## Plasmodium falciparum PF3D7_1449000 – Gamete egress and sporozoite traversal protein, putative

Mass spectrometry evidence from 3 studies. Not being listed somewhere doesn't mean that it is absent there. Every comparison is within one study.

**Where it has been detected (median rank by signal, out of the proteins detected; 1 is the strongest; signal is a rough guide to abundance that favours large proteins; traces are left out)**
• stage V gametocytes — rank 21 of 2300 (1 study)
• cultured cells — rank 1100 of 4100 (1 study)
• gametocytes — rank 1500 of 4300 (1 study)

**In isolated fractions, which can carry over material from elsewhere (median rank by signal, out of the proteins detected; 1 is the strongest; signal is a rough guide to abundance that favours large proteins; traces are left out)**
• gametocytes, 25-35% sucrose fraction — rank 25 of 1600 (1 study)
• gametocytes, 35-45% sucrose fraction — rank 39 of 1700 (1 study)
• gametocytes, 45-60% sucrose fraction — rank 40 of 1700 (1 study)

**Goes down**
• GD1 knockout vs wild type, day 3 — Plasmodium falciparum gametocytes in cultured human red blood cells — 7.1-fold (n=5)
• GD1 knockout vs wild type, day 5 — Plasmodium falciparum gametocytes in cultured human red blood cells — 19-fold (n=5)
• DPL deletion vs wild type, day 9 — Plasmodium falciparum IGP2 gametocytes in cultured human red blood cells — 1.5-fold (n=4)